## ILV3, dihydroxy-acid dehydratase in Candida albicans

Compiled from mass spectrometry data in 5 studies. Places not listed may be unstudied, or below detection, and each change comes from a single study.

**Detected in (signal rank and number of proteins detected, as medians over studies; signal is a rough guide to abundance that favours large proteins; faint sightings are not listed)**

  cultured cells [rank 380 of 3600 (3 studies, 120 to 380)]
  bone marrow-derived macrophages (Mus musculus with Candida albicans) [rank 2200 of 9300 (1 study)]

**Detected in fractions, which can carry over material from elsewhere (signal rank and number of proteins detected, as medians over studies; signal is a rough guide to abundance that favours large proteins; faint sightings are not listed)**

  cultured cells, mitochondria [rank 320 of 2000 (1 study)]

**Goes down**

  Candida albicans SC5314 cells; Lee medium vs YNB minimal medium: 2.4× (n=4)
  Candida albicans SC5314 cells; Spider medium vs YNB minimal medium: 2.4× (n=4)